Drosophila melanogaster Arf4 – ADP ribosylation factor 4

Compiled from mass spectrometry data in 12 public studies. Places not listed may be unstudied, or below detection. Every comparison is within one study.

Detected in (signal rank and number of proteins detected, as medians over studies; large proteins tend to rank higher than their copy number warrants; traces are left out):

- midgut — #550 of 1900 (2 studies, 520 to 590)
- preblastoderm embryo extract — #700 of 2500 (1 study)
- S2 cells (Drosophila melanogaster with Cricket paralysis virus) — #600 of 1400 (1 study)
- whole body — #1200 of 4900 (2 studies, 1100 to 1300)
- S2 cells — #610 of 1400 (1 study)
- testis — #1300 of 5700 (1 study)
- male accessory gland — #780 of 1600 (1 study)
- head — #1500 of 5300 (3 studies, 1100 to 1700)
- prepupa — #3800 of 6900 (1 study)

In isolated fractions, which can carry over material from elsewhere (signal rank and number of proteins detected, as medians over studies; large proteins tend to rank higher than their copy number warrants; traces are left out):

- L2-4 cells, cytoplasm — #410 of 3300 (1 study)
- L2-4 cells, membranes — #670 of 3900 (1 study)
- L2-4 cells, chromatin — #760 of 3400 (1 study)
- L2-4 cells, soluble nuclear extract — #840 of 3800 (1 study)